Title: CTNND1 Catenin delta 1, Chlorocebus sabaeus

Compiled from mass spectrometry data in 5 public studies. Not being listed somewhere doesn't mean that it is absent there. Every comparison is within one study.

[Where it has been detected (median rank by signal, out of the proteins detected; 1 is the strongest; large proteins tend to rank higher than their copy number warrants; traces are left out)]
  COS-7 cells  no. 1100 of 7900 (1 study)
  Vero E6 cells (Chlorocebus sabaeus with Severe acute respiratory syndrome coronavirus 2)  no. 900 of 4300 (4 studies, 670 to 1300)
  Vero E6 cells  no. 1200 of 5100 (2 studies, 1100 to 1300)